**Agl – Glycogen debranching enzyme in Rattus norvegicus [D4AEH9]**

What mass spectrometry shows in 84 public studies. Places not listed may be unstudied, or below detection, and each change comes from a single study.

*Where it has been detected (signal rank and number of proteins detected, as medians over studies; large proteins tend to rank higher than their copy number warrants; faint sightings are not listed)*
- plantaris muscle; rank 55 of 1100 (1 study)
- skeletal muscle; rank 110 of 3400 (1 study)
- right atrium; rank 160 of 5700 (1 study)
- left atrium; rank 160 of 5600 (1 study)
- left ventricle; rank 180 of 5400 (1 study)
- right ventricle; rank 190 of 5300 (1 study)
- tibialis anterior muscle; rank 66 of 640 (1 study)
- heart left ventricle; rank 290 of 3300 (5 studies, 51 to 440)
- neurointermediate lobe of pituitary; rank 440 of 7400 (2 studies, 430 to 440)
- cerebrospinal fluid; rank 160 of 990 (1 study)
- liver; rank 340 of 3500 (9 studies, middle half 230 to 590)
- heart; rank 330 of 3200 (10 studies, middle half 160 to 380)
- cardiomyocytes; rank 400 of 4000 (3 studies, 170 to 1000)
- cochlea; rank 300 of 2000 (1 study)
- primitive heart tube; rank 650 of 7100 (1 study)
- cerebellar white matter; rank 580 of 4900 (1 study)
- cerebellum molecular layer; rank 610 of 5100 (1 study)
- spinal cord; rank 720 of 6700 (2 studies, 660 to 770)
- medial amygdala; rank 620 of 4500 (1 study)
- medial prefrontal cortex; rank 630 of 4500 (1 study)
- frontal cortex; rank 800 of 5800 (2 studies, 510 to 1100)
- trigeminal ganglion; rank 800 of 4800 (1 study)
- hippocampus; rank 860 of 4400 (9 studies, middle half 540 to 980)
- oligodendrocyte precursor cells; rank 880 of 3400 (1 study)
- cardiomyocyte-neuron co-culture; rank 810 of 2500 (1 study)
- neocortex; rank 1000 of 3300 (1 study)
- cardiac fibroblasts; rank 970 of 2800 (1 study)
- PC12 cells; rank 1200 of 3700 (2 studies, 890 to 1400)
- primary hepatocytes; rank 920 of 2200 (1 study)
- cortical neurons; rank 1400 of 4700 (1 study)
- brain; rank 1200 of 3300 (5 studies, 390 to 1700)
- submandibular gland; rank 1500 of 4700 (1 study)
- spinal dorsal horn; rank 890 of 1700 (1 study)
- cerebral cortex; rank 1500 of 3900 (1 study)
- nucleus accumbens; rank 1900 of 5900 (2 studies, 670 to 3200)
- astrocytes; rank 1600 of 3700 (1 study)
- atrial cardiomyocytes; rank 1700 of 4400 (1 study)
- kidney; rank 2300 of 7300 (3 studies, 1500 to 3500)
- lung; rank 2400 of 7600 (2 studies, 2300 to 2400)
- INS-1 cells; rank 2000 of 5000 (1 study)
- NR8383 cells; rank 2200 of 6000 (1 study)
- cultured neuronal cells; rank 2300 of 6300 (1 study)
- heart primordium; rank 2700 of 7200 (1 study)
- INS-1E cells; rank 3500 of 10000 (1 study)
- prostate; rank 2200 of 3900 (1 study)
- thymus; rank 2500 of 3800 (1 study)
- bone marrow mesenchymal stromal cells; rank 3800 of 7300 (1 study)
- kidney tubules; rank 4100 of 5900 (1 study)

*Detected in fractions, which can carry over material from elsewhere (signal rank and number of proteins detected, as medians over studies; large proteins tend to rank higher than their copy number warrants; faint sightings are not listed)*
- liver, microsomes; rank 280 of 5400 (1 study)
- heart, mitochondria; rank 150 of 790 (1 study)
- frontal cortex, synaptosomes; rank 670 of 6700 (1 study)
- right ventricle, mitochondria; rank 720 of 2500 (1 study)
- hippocampus, synaptoneurosomes; rank 1100 of 3800 (1 study)
- INS-1E cells, cytoplasm; rank 1600 of 6800 (1 study)
- L6 myoblasts, membranes; rank 1700 of 6200 (1 study)

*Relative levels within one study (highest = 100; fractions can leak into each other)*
- skeletal muscle 100, kidney 2, lung 2, testis 1
- fractions of INS-1E cells: cytoplasm 100, whole 32, nucleus 3, membranes 2

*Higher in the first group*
- doxorubicin vs saline — hearts of young Sprague-Dawley rats, males and females pooled — 2.1-fold (n=6)
- 3 days of differentiation vs undifferentiated myoblasts — membrane-enriched fraction of rat L6 myoblast cell line differentiated into myotubes — 1.8-fold (n=3)
- 7-day myotubes vs undifferentiated myoblasts — membrane-enriched fraction of rat L6 myoblast cell line differentiated into myotubes — 3.1-fold (n=3)

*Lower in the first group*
- angiotumoroid (tumor cells plus microvascular fragments) vs tumor cell spheroid — angiotumoroids of primary rat breast tumor cells co-cultured with adipose-derived microvascular fragments in low-attachment culture vs spheroids of primary rat breast tumor cells grown in low-attachment culture — 2.4-fold (n=4)
- Tbx18 transduction vs GFP transduction — neonatal rat ventricular myocytes in culture — 1.8-fold (n=5)

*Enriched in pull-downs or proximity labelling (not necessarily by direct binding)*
- biotinylated (+H2O2) vs non-activated (-H2O2) Cavβ2b-APEX2 pull-down — streptavidin pull-downs from adult rat cardiomyocytes expressing Cavβ2b-V5-APEX2, treated with biotin-phenol — quantified only in with H2O2 (n=3)

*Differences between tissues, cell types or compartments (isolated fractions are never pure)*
- brain vs liver — Rattus norvegicus — 1.5-fold lower (n=3)
- cardiac fibroblasts vs cardiomyocytes — Rattus norvegicus — 4.1-fold lower (n=3)
- cytoplasm vs total lysate — Rattus norvegicus INS-1E cells — 2.3-fold higher (n=3)
- membrane fraction vs total lysate — Rattus norvegicus INS-1E cells — 21-fold lower (n=3)
- nucleus vs total lysate — Rattus norvegicus INS-1E cells — 10-fold lower (n=3)
- kidney vs liver — Rattus norvegicus — 5.5-fold lower (n=3)
- leg muscle vs kidney — Rattus norvegicus — 55-fold higher (n=4)
- testis vs kidney — Rattus norvegicus — 2.8-fold lower (n=4)
- testis vs liver — Rattus norvegicus — quantified only in liver (n=3)